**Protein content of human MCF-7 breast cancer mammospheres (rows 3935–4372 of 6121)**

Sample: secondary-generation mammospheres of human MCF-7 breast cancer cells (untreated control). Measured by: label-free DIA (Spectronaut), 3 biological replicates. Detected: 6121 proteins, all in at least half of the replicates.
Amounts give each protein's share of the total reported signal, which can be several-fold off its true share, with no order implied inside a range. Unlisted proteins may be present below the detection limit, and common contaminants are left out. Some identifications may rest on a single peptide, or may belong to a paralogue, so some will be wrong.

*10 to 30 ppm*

| Gene | Protein name |
| --- | --- |
| AARSD1 | Alanyl-tRNA editing protein Aarsd1 |
| ABCB10 | ATP-binding cassette sub-family B member 10, mitochondrial |
| ABCG2 | Broad substrate specificity ATP-binding cassette transporter ABCG2 |
| ACAP2 | Arf-GAP with coiled-coil, ANK repeat and PH domain-containing protein 2 |
| ACAT1 | Acetyl-CoA acetyltransferase, mitochondrial |
| ADAR | Double-stranded RNA-specific adenosine deaminase |
| ADCK1 | AarF domain-containing protein kinase 1 |
| AGGF1 | Angiogenic factor with G patch and FHA domains 1 |
| AGMAT | Guanidino acid hydrolase, mitochondrial |
| AGPAT5 | 1-acyl-sn-glycerol-3-phosphate acyltransferase epsilon |
| AHNAK2 | Protein AHNAK2 |
| AKAP1 | A-kinase anchor protein 1, mitochondrial |
| ALDH16A1 | Aldehyde dehydrogenase family 16 member A1 |
| ALG11 | GDP-Man:Man(3)GlcNAc(2)-PP-Dol alpha-1,2-mannosyltransferase |
| ALG3 | Dol-P-Man:Man(5)GlcNAc(2)-PP-Dol alpha-1,3-mannosyltransferase |
| ANAPC11 | Anaphase-promoting complex subunit 11 |
| ANAPC13 | Anaphase-promoting complex subunit 13 |
| ANGEL1 | Protein angel homolog 1 |
| ANKRD13A | Ankyrin repeat domain-containing protein 13A |
| ANKRD39 | Ankyrin repeat domain-containing protein 39 |
| ANKRD49 | Ankyrin repeat domain-containing protein 49 |
| ANKRD50 | Ankyrin repeat domain-containing protein 50 |
| ANKS6 | Ankyrin repeat and SAM domain-containing protein 6 |
| AP5S1 | AP-5 complex subunit sigma-1 |
| APBB2 | Amyloid beta precursor protein binding family B member 2 |
| ARHGAP10 | Rho GTPase-activating protein 10 |
| ARHGAP39 | Rho GTPase-activating protein 39 |
| ARHGEF26 | Rho guanine nucleotide exchange factor 26 |
| ARHGEF40 | Rho guanine nucleotide exchange factor 40 |
| ARL15 | ADP-ribosylation factor-like protein 15 |
| ARNT | Aryl hydrocarbon receptor nuclear translocator |
| ARRB1 | Beta-arrestin-1 |
| ASAP2 | Arf-GAP with SH3 domain, ANK repeat and PH domain-containing protein 2 |
| ATG4B | Cysteine protease ATG4B |
| ATG9A | Autophagy-related protein 9A |
| ATL3 | Atlastin-3 |
| ATOX1 | Copper transport protein ATOX1 |
| ATRN | Attractin |
| ATRX | Transcriptional regulator ATRX |
| B3GALT6 | Beta-1,3-galactosyltransferase 6 |
| B4GALT3 | Beta-1,4-galactosyltransferase 3 |
| BAHCC1 | BAH and coiled-coil domain-containing protein 1 |
| BAZ2A | Bromodomain adjacent to zinc finger domain protein 2A |
| BCL7B | B-cell CLL/lymphoma 7 protein family member B |
| BECN1 | Beclin-1 |
| BET1 | BET1 homolog |
| BPTF | Nucleosome-remodeling factor subunit BPTF |
| BRMS1L | Breast cancer metastasis-suppressor 1-like protein |
| C11orf52 | Uncharacterized protein C11orf52 |
| C14orf119 | Uncharacterized protein C14orf119 |
| C18orf21 | UPF0711 protein C18orf21 |
| C1orf174 | UPF0688 protein C1orf174 |
| C1orf21 | Uncharacterized protein C1orf21 |
| C1orf50 | Uncharacterized protein C1orf50 |
| C2CD5 | C2 domain-containing protein 5 |
| C3orf38 | Uncharacterized protein C3orf38 |
| C6orf89 | Bombesin receptor-activated protein C6orf89 |
| CAMK1 | Calcium/calmodulin-dependent protein kinase type 1 |
| CAMK2D | Calcium/calmodulin-dependent protein kinase type II subunit delta |
| CAMSAP1 | Calmodulin-regulated spectrin-associated protein 1 |
| CAPG | Macrophage-capping protein |
| CASKIN1 | Caskin-1 |
| CATSPERD | Cation channel sperm-associated auxiliary subunit delta |
| CCDC59 | Thyroid transcription factor 1-associated protein 26 |
| CCDC85B | Coiled-coil domain-containing protein 85B |
| CCDC88C | Protein Daple |
| CCNB1 | G2/mitotic-specific cyclin-B1 |
| CCNH | Cyclin-H |
| CCNK | Cyclin-K |
| CCNL1 | Cyclin-L1 |
| CCNT2 | Cyclin-T2 |
| CCS | Superoxide dismutase copper chaperone |
| CD55 | Complement decay-accelerating factor |
| CDAN1 | Codanin-1 |
| CDC26 | Anaphase-promoting complex subunit CDC26 |
| CDK5RAP1 | Mitochondrial tRNA methylthiotransferase CDK5RAP1 |
| CDYL | Chromodomain Y-like protein |
| CENPU | Centromere protein U |
| CERCAM | Inactive glycosyltransferase 25 family member 3 |
| CHD7 | Chromodomain-helicase-DNA-binding protein 7 |
| CHKA | Choline kinase alpha |
| CHORDC1 | Cysteine and histidine-rich domain-containing protein 1 |
| CISD2 | CDGSH iron-sulfur domain-containing protein 2 |
| CLPTM1L | Lipid scramblase CLPTM1L |
| CLUH | Clustered mitochondria protein homolog |
| COA5 | Cytochrome c oxidase assembly factor 5 |
| COQ3 | Ubiquinone biosynthesis O-methyltransferase, mitochondrial |
| COX11 | Cytochrome c oxidase assembly protein COX11, mitochondrial |
| CTNNBIP1 | Beta-catenin-interacting protein 1 |
| CWC22 | Pre-mRNA-splicing factor CWC22 homolog |
| CYP20A1 | Cytochrome P450 20A1 |
| CYTH2 | Cytohesin-2 |
| DCAF15 | DDB1- and CUL4-associated factor 15 |
| DCAF6 | DDB1- and CUL4-associated factor 6 |
| DCP1A | mRNA-decapping enzyme 1A |
| DCP2 | m7GpppN-mRNA hydrolase |
| DCTD | Deoxycytidylate deaminase |
| DCTN5 | Dynactin subunit 5 |
| DCUN1D3 | DCN1-like protein 3 |
| DDX43 | Probable ATP-dependent RNA helicase DDX43 |
| DEGS1 | Sphingolipid delta(4)-desaturase DES1 |
| DEPTOR | DEP domain-containing mTOR-interacting protein |
| DMAP1 | DNA methyltransferase 1-associated protein 1 |
| DNAJB14 | DnaJ homolog subfamily B member 14 |
| DNAJC21 | DnaJ homolog subfamily C member 21 |
| DNASE1L1 | Deoxyribonuclease-1-like 1 |
| DNM1 | Dynamin-1 |
| DPH2 | 2-(3-amino-3-carboxypropyl)histidine synthase subunit 2 |
| DPH5 | Diphthine methyl ester synthase |
| EHBP1 | EH domain-binding protein 1 |
| EHBP1L1 | EH domain-binding protein 1-like protein 1 |
| EIF3G | Eukaryotic translation initiation factor 3 subunit G |
| EIF4EBP1 | Eukaryotic translation initiation factor 4E-binding protein 1 |
| EIF4EBP2 | Eukaryotic translation initiation factor 4E-binding protein 2 |
| ENDOG | Endonuclease G, mitochondrial |
| EPS15 | Epidermal growth factor receptor substrate 15 |
| ERBIN | Erbin |
| ERCC6L | DNA excision repair protein ERCC-6-like |
| ERF | ETS domain-containing transcription factor ERF |
| ESYT2 | Extended synaptotagmin-2 |
| ETFRF1 | Electron transfer flavoprotein regulatory factor 1 |
| ETHE1 | Persulfide dioxygenase ETHE1, mitochondrial |
| FAM185A | Protein FAM185A |
| FAM83D | Protein FAM83D |
| FASTKD5 | FAST kinase domain-containing protein 5, mitochondrial |
| FBLN1 | Fibulin-1 |
| FBXL17 | F-box/LRR-repeat protein 17 |
| FBXL18 | F-box/LRR-repeat protein 18 |
| FBXW9 | F-box/WD repeat-containing protein 9 |
| FCF1 | rRNA-processing protein FCF1 homolog |
| FCHO2 | F-BAR domain only protein 2 |
| FEN1 | Flap endonuclease 1 |
| FGFR1OP2 | FGFR1 oncogene partner 2 |
| FHIP2B | FHF complex subunit HOOK-interacting protein 2B |
| FNBP1L | Formin-binding protein 1-like |
| FOCAD | Focadhesin |
| FOSL2 | Fos-related antigen 2 |
| FRA10AC1 | Protein FRA10AC1 |
| FRMD8 | FERM domain-containing protein 8 |
| FUS | RNA-binding protein FUS |
| FXN | Frataxin, mitochondrial |
| GALNT4 | Polypeptide N-acetylgalactosaminyltransferase 4 |
| GEMIN7 | Gem-associated protein 7 |
| GGACT | Gamma-glutamylaminecyclotransferase |
| GLCCI1 | Glucocorticoid-induced transcript 1 protein |
| GLCE | D-glucuronyl C5-epimerase |
| GNG5 | Guanine nucleotide-binding protein G(I)/G(S)/G(O) subunit gamma-5 |
| GNL2 | Nucleolar GTP-binding protein 2 |
| GOLGA2 | Golgin subfamily A member 2 |
| GOLGA4 | Golgin subfamily A member 4 |
| GPAT4 | Glycerol-3-phosphate acyltransferase 4 |
| GPR108 | Protein GPR108 |
| GPT2 | Alanine aminotransferase 2 |
| GRPEL2 | GrpE protein homolog 2, mitochondrial |
| GTF2B | Transcription initiation factor IIB |
| HAUS1 | HAUS augmin-like complex subunit 1 |
| HERPUD1 | Homocysteine-responsive endoplasmic reticulum-resident ubiquitin-like domain member 1 protein |
| HNMT | Histamine N-methyltransferase |
| HNRNPD | Heterogeneous nuclear ribonucleoprotein D0 |
| HOMER1 | Homer protein homolog 1 |
| HP1BP3 | Heterochromatin protein 1-binding protein 3 |
| HS1BP3 | HCLS1-binding protein 3 |
| HSD17B11 | Estradiol 17-beta-dehydrogenase 11 |
| ICOSLG | ICOS ligand |
| IFT46 | Intraflagellar transport protein 46 homolog |
| IFT57 | Intraflagellar transport protein 57 homolog |
| IL17RA | Interleukin-17 receptor A |
| IL7 | Interleukin-7 |
| ING1 | Inhibitor of growth protein 1 |
| INIP | SOSS complex subunit C |
| INO80 | Chromatin-remodeling ATPase INO80 |
| INTS4 | Integrator complex subunit 4 |
| IPO8 | Importin-8 |
| IQGAP3 | Ras GTPase-activating-like protein IQGAP3 |
| IRS2 | Insulin receptor substrate 2 |
| ITGA2 | Integrin alpha-2 |
| KCTD3 | BTB/POZ domain-containing protein KCTD3 |
| KDM2B | Lysine-specific demethylase 2B |
| KEAP1 | Kelch-like ECH-associated protein 1 |
| KIAA1143 | Uncharacterized protein KIAA1143 |
| KIF1B | Kinesin-like protein KIF1B |
| KIF20A | Kinesin-like protein KIF20A |
| KIF21A | Kinesin-like protein KIF21A |
| KIF3B | Kinesin-like protein KIF3B |
| KLHDC2 | Kelch domain-containing protein 2 |
| KLHL11 | Kelch-like protein 11 |
| LAMA5 | Laminin subunit alpha-5 |
| LAMC1 | Laminin subunit gamma-1 |
| LATS1 | Serine/threonine-protein kinase LATS1 |
| LCMT1 | Leucine carboxyl methyltransferase 1 |
| LIG4 | DNA ligase 4 |
| LIMD1 | LIM domain-containing protein 1 |
| LIN37 | Protein lin-37 homolog |
| LPAR2 | Lysophosphatidic acid receptor 2 |
| LRIF1 | Ligand-dependent nuclear receptor-interacting factor 1 |
| LRP10 | Low-density lipoprotein receptor-related protein 10 |
| LRRC8A | Volume-regulated anion channel subunit LRRC8A |
| LRRC8E | Volume-regulated anion channel subunit LRRC8E |
| MAK16 | Protein MAK16 homolog |
| MAP3K2 | Mitogen-activated protein kinase kinase kinase 2 |
| MAP4 | Microtubule-associated protein 4 |
| MASTL | Serine/threonine-protein kinase greatwall |
| MATR3 | Matrin-3 |
| MAU2 | MAU2 chromatid cohesion factor homolog |
| MBLAC1 | Metallo-beta-lactamase domain-containing protein 1 |
| MBNL1 | Muscleblind-like protein 1 |
| MCL1 | Induced myeloid leukemia cell differentiation protein Mcl-1 |
| MDN1 | Midasin |
| MED8 | Mediator of RNA polymerase II transcription subunit 8 |
| MFAP3 | Microfibril-associated glycoprotein 3 |
| MICAL3 | [F-actin]-monooxygenase MICAL3 |
| MIX23 | Protein MIX23 |
| MLLT1 | Protein ENL |
| MPV17L2 | Mpv17-like protein 2 |
| MRPL51 | Large ribosomal subunit protein mL51 |
| MSI1 | RNA-binding protein Musashi homolog 1 |
| MTERF4 | Transcription termination factor 4, mitochondrial |
| MTFR1L | Mitochondrial fission regulator 1-like |
| MTSS2 | Protein MTSS 2 |
| MTUS1 | Microtubule-associated tumor suppressor 1 |
| MXRA7 | Matrix-remodeling-associated protein 7 |
| MYO19 | Unconventional myosin-XIX |
| MYO6 | Unconventional myosin-VI |
| NAA38 | N-alpha-acetyltransferase 38, NatC auxiliary subunit |
| NAF1 | H/ACA ribonucleoprotein complex non-core subunit NAF1 |
| NAPB | Beta-soluble NSF attachment protein |
| NAXD | ATP-dependent (S)-NAD(P)H-hydrate dehydratase |
| NBR1 | Next to BRCA1 gene 1 protein |
| NDUFA10 | NADH dehydrogenase [ubiquinone] 1 alpha subcomplex subunit 10, mitochondrial |
| NDUFAF4 | NADH dehydrogenase [ubiquinone] 1 alpha subcomplex assembly factor 4 |
| NEBL | Nebulette |
| NEDD1 | Protein NEDD1 |
| NF2 | Merlin |
| NFIB | Nuclear factor 1 |
| NFYA | Nuclear transcription factor Y subunit alpha |
| NHLRC3 | NHL repeat-containing protein 3 |
| NIBAN1 | Protein Niban 1 |
| NIPA1 | Magnesium transporter NIPA1 |
| NKIRAS1 | NF-kappa-B inhibitor-interacting Ras-like protein 1 |
| NKTR | NK-tumor recognition protein |
| NOL10 | Nucleolar protein 10 |
| NOL11 | Nucleolar protein 11 |
| NOP16 | Nucleolar protein 16 |
| NOP53 | Ribosome biogenesis protein NOP53 |
| NPRL3 | GATOR1 complex protein NPRL3 |
| NRDE2 | Nuclear exosome regulator NRDE2 |
| NSMCE4A | Non-structural maintenance of chromosomes element 4 homolog A |
| NT5DC3 | 5'-nucleotidase domain-containing protein 3 |
| NUDT22 | Uridine diphosphate glucose pyrophosphatase NUDT22 |
| NUDT8 | Mitochondrial coenzyme A diphosphatase NUDT8 |
| NUFIP1 | FMR1-interacting protein NUFIP1 |
| NUP155 | Nuclear pore complex protein Nup155 |
| OPN3 | Opsin-3 |
| OSBP2 | Oxysterol-binding protein 2 |
| OXNAD1 | Oxidoreductase NAD-binding domain-containing protein 1 |
| PAK1IP1 | p21-activated protein kinase-interacting protein 1 |
| PAN2 | PAN2-PAN3 deadenylation complex catalytic subunit PAN2 |
| PAN3 | PAN2-PAN3 deadenylation complex subunit PAN3 |
| PARP16 | Protein mono-ADP-ribosyltransferase PARP16 |
| PCDHGA12/PCDHGC3/PCDHGB4/… | Protocadherin gamma-A12 |
| PDE4DIP | Myomegalin |
| PDHX | Pyruvate dehydrogenase protein X component, mitochondrial |
| PDSS1 | All trans-polyprenyl-diphosphate synthase PDSS1 |
| PDZD8 | PDZ domain-containing protein 8 |
| PGLYRP2 | N-acetylmuramoyl-L-alanine amidase |
| PHACTR4 | Phosphatase and actin regulator 4 |
| PHF1 | PHD finger protein 1 |
| PHF10 | PHD finger protein 10 |
| PHF12 | PHD finger protein 12 |
| PI4K2B | Phosphatidylinositol 4-kinase type 2-beta |
| PIGM | GPI alpha-1,4-mannosyltransferase I, catalytic subunit |
| PIGN | GPI ethanolamine phosphate transferase 1 |
| PIK3CB | Phosphatidylinositol 4,5-bisphosphate 3-kinase catalytic subunit beta isoform |
| PKNOX1 | Homeobox protein PKNOX1 |
| PLCB4 | 1-phosphatidylinositol 4,5-bisphosphate phosphodiesterase |
| PLCG2 | 1-phosphatidylinositol 4,5-bisphosphate phosphodiesterase gamma-2 |
| POLR1D | Protein POLR1D, isoform 2 |
| POLR1E | DNA-directed RNA polymerase I subunit RPA49 |
| POLR2J/POLR2J2/POLR2J3 | DNA-directed RNA polymerase II subunit RPB11-a |
| POLR3D | DNA-directed RNA polymerase III subunit RPC4 |
| POLR3K | DNA-directed RNA polymerase III subunit RPC10 |
| POLRMT | DNA-directed RNA polymerase, mitochondrial |
| PPCDC | Phosphopantothenoylcysteine decarboxylase |
| PPP1R37 | Protein phosphatase 1 regulatory subunit 37 |
| PPP2R2D | Serine/threonine-protein phosphatase 2A 55 kDa regulatory subunit B delta isoform |
| PPP2R5B | Serine/threonine-protein phosphatase 2A 56 kDa regulatory subunit beta isoform |
| PPP4R3B | Serine/threonine-protein phosphatase 4 regulatory subunit 3B |
| PRDM10 | PR domain zinc finger protein 10 |
| PRR15L | Proline-rich protein 15-like protein |
| PRTFDC1 | Phosphoribosyltransferase domain-containing protein 1 |
| PSMB10 | Proteasome subunit beta type-10 |
| PTK6 | Protein-tyrosine kinase 6 |
| PTPN13 | Tyrosine-protein phosphatase non-receptor type 13 |
| PTPRA | Receptor-type tyrosine-protein phosphatase alpha |
| PTPRK | Receptor-type tyrosine-protein phosphatase kappa |
| RAB15 | Ras-related protein Rab-15 |
| RAB17 | Ras-related protein Rab-17 |
| RACGAP1 | Rac GTPase-activating protein 1 |
| RAD18 | E3 ubiquitin-protein ligase RAD18 |
| RAI1 | Retinoic acid-induced protein 1 |
| RAI2 | Retinoic acid-induced protein 2 |
| RALGPS2 | Ras-specific guanine nucleotide-releasing factor RalGPS2 |
| RBM15B | Putative RNA-binding protein 15B |
| RBM27 | RNA-binding protein 27 |
| RBPMS | RNA-binding protein with multiple splicing |
| RBSN | Rabenosyn-5 |
| RERG | Ras-related and estrogen-regulated growth inhibitor |
| REX1BD | Required for excision 1-B domain-containing protein |
| REXO4 | RNA exonuclease 4 |
| RFLNA | Refilin-A |
| RFX5 | DNA-binding protein RFX5 |
| RFX7 | DNA-binding protein RFX7 |
| RHBDF1 | Inactive rhomboid protein 1 |
| RILPL1 | RILP-like protein 1 |
| RNF139 | E3 ubiquitin-protein ligase RNF139 |
| RNF25 | E3 ubiquitin-protein ligase RNF25 |
| RNF5 | E3 ubiquitin-protein ligase RNF5 |
| RNFT1 | E3 ubiquitin-protein ligase RNFT1 |
| RPAP1 | RNA polymerase II-associated protein 1 |
| RPF2 | Ribosome production factor 2 homolog |
| RPS5 | Small ribosomal subunit protein uS7 |
| RRAGC | Ras-related GTP-binding protein C |
| RSBN1L | Lysine-specific demethylase RSBN1L |
| RSF1 | Remodeling and spacing factor 1 |
| RTN2 | Reticulon-2 |
| RTTN | Rotatin |
| RUFY3 | Protein RUFY3 |
| SAMD4B | Protein Smaug homolog 2 |
| SARAF | Store-operated calcium entry-associated regulatory factor |
| SARS1 | Serine--tRNA ligase, cytoplasmic |
| SDR39U1 | Epimerase family protein SDR39U1 |
| SEC11C | Signal peptidase complex catalytic subunit SEC11C |
| SERINC3 | Serine incorporator 3 |
| SERINC5 | Serine incorporator 5 |
| SGMS1 | Phosphatidylcholine:ceramide cholinephosphotransferase 1 |
| SIAH2 | E3 ubiquitin-protein ligase SIAH2 |
| SIX4 | Homeobox protein SIX4 |
| SLAIN2 | SLAIN motif-containing protein 2 |
| SLC25A16 | Solute carrier family 25 member 16 |
| SLC25A28 | Mitoferrin-2 |
| SLC25A30 | Kidney mitochondrial carrier protein 1 |
| SLC25A33 | Solute carrier family 25 member 33 |
| SLC25A39 | Mitochondrial glutathione transporter SLC25A39 |
| SLC25A44 | Solute carrier family 25 member 44 |
| SLC30A6 | Zinc transporter 6 |
| SLC38A2 | Sodium-coupled neutral amino acid symporter 2 |
| SLC43A2 | Large neutral amino acids transporter small subunit 4 |
| SLU7 | Pre-mRNA-splicing factor SLU7 |
| SMAD2 | Mothers against decapentaplegic homolog 2 |
| SMARCAD1 | SWI/SNF-related matrix-associated actin-dependent regulator of chromatin subfamily A containing DEAD/H box 1 |
| SMC6 | Structural maintenance of chromosomes protein 6 |
| SMG5 | Nonsense-mediated mRNA decay factor SMG5 |
| SMPD1 | Sphingomyelin phosphodiesterase |
| SMYD3 | Histone-lysine N-methyltransferase SMYD3 |
| SOAT1 | Sterol O-acyltransferase 1 |
| SPECC1 | Cytospin-B |
| SRGAP1 | SLIT-ROBO Rho GTPase-activating protein 1 |
| SS18L1 | Calcium-responsive transactivator |
| ST3GAL1 | CMP-N-acetylneuraminate-beta-galactosamide-alpha-2,3-sialyltransferase 1 |
| STC2 | Stanniocalcin-2 |
| STK32C | Serine/threonine-protein kinase 32C |
| STX18 | Syntaxin-18 |
| SUPT7L | STAGA complex 65 subunit gamma |
| SVIL | Supervillin |
| SYF2 | Pre-mRNA-splicing factor SYF2 |
| SYNE1 | Nesprin-1 |
| SYNGR3 | Synaptogyrin-3 |
| SYNPO2 | Synaptopodin-2 |
| SYT1 | Synaptotagmin-1 |
| TADA3 | Transcriptional adapter 3 |
| TAF6 | Transcription initiation factor TFIID subunit 6 |
| TBC1D13 | TBC1 domain family member 13 |
| TBC1D24 | TBC1 domain family member 24 |
| TBC1D2B | TBC1 domain family member 2B |
| TBC1D30 | TBC1 domain family member 30 |
| TDP1 | Tyrosyl-DNA phosphodiesterase 1 |
| TDP2 | Tyrosyl-DNA phosphodiesterase 2 |
| TDRD3 | Tudor domain-containing protein 3 |
| TEFM | Transcription elongation factor, mitochondrial |
| THBS2 | Thrombospondin-2 |
| TLN2 | Talin-2 |
| TMEM129 | E3 ubiquitin-protein ligase TM129 |
| TMEM177 | Transmembrane protein 177 |
| TMEM237 | Transmembrane protein 237 |
| TMEM243 | Transmembrane protein 243 |
| TMEM38B | Trimeric intracellular cation channel type B |
| TMEM63A | Mechanosensitive cation channel TMEM63A |
| TMT1A | Thiol S-methyltransferase TMT1A |
| TNIP2 | TNFAIP3-interacting protein 2 |
| TNRC18 | Trinucleotide repeat-containing gene 18 protein |
| TNS2 | Tensin-2 |
| TOE1 | Target of EGR1 protein 1 |
| TRAM2 | Translocating chain-associated membrane protein 2 |
| TRAPPC6A | Trafficking protein particle complex subunit 6A |
| TRIM37 | E3 ubiquitin-protein ligase TRIM37 |
| TRIM65 | E3 ubiquitin-protein ligase TRIM65 |
| TRNAU1AP | tRNA selenocysteine 1-associated protein 1 |
| TSPAN14 | Tetraspanin-14 |
| TSPAN9 | Tetraspanin-9 |
| TSR3 | 18S rRNA aminocarboxypropyltransferase |
| TSSC4 | U5 small nuclear ribonucleoprotein TSSC4 |
| TTC17 | Tetratricopeptide repeat protein 17 |
| TTI1 | TELO2-interacting protein 1 homolog |
| TXNRD3 | Thioredoxin reductase 3 |
| UBAP1 | Ubiquitin-associated protein 1 |
| UBAP2 | Ubiquitin-associated protein 2 |
| UBE2S | Ubiquitin-conjugating enzyme E2 S |
| UBL7 | Ubiquitin-like protein 7 |
| UIMC1 | BRCA1-A complex subunit RAP80 |
| ULBP2 | UL16-binding protein 2 |
| ULK3 | Serine/threonine-protein kinase ULK3 |
| UPRT | Uracil phosphoribosyltransferase homolog |
| UQCC2 | Ubiquinol-cytochrome c reductase complex assembly factor 2 |
| URGCP | Up-regulator of cell proliferation |
| USP19 | Ubiquitin carboxyl-terminal hydrolase 19 |
| UVRAG | UV radiation resistance-associated gene protein |
| VEZT | Vezatin |
| VPS13A | Intermembrane lipid transfer protein VPS13A |
| VRK2 | Serine/threonine-protein kinase VRK2 |
| WIPF2 | WAS/WASL-interacting protein family member 2 |
| XXYLT1 | Xyloside xylosyltransferase 1 |
| YBEY | Endoribonuclease YbeY |
| YIF1B | Protein YIF1B |
| YPEL5 | Protein yippee-like 5 |
| YTHDC2 | 3'-5' RNA helicase YTHDC2 |
| ZC3H7B | Zinc finger CCCH domain-containing protein 7B |
| ZDHHC7 | Palmitoyltransferase ZDHHC7 |
| ZHX1 | Zinc fingers and homeoboxes protein 1 |
| ZMIZ1 | Zinc finger MIZ domain-containing protein 1 |
| ZNF197 | Zinc finger protein 197 |
| ZNF473/ZNF607 | Zinc finger protein 473 |
| ZNF579 | Zinc finger protein 579 |
| ZNF687 | Zinc finger protein 687 |
| ZNF689 | Zinc finger protein 689 |
| ZNF746 | Zinc finger protein 746 |
| ZNF75D | Zinc finger protein 75D |
| ZNF768 | Zinc finger protein 768 |
| ZNF98 | Zinc finger protein 98 |